pheT Phenylalanine--tRNA ligase beta subunit, Helicobacter pylori

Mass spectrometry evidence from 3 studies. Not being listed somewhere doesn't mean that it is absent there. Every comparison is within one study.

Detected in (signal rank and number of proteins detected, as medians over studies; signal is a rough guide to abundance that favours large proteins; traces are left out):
• cultured cells  no. 290 of 1100 (3 studies, 260 to 680)

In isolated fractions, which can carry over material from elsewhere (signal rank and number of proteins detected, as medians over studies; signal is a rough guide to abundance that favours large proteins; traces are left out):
• cultured cells, shaving supernatant  no. 78 of 800 (1 study)

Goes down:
• trypsin shaving vs no trypsin, 10 min, unfixed cells, in shaving supernatant of live Helicobacter pylori strain J99 cells: 1.6× (n=4)
• trypsin shaving vs no trypsin, 20 min, unfixed cells, in shaving supernatant of live Helicobacter pylori strain J99 cells: 1.7× (n=4)